Title: UBE3A (ubiquitin protein ligase E3A), Equus caballus

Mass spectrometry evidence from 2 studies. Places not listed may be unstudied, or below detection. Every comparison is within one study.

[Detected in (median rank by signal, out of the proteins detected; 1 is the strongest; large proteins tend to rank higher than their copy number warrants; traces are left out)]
right atrium [rank 1100 of 3900 (2 studies, 740 to 1400)]
left atrium [rank 1100 of 3800 (2 studies, 670 to 1500)]
left ventricle [rank 1100 of 3600 (2 studies, 700 to 1600)]
right ventricle [rank 1600 of 4600 (1 study)]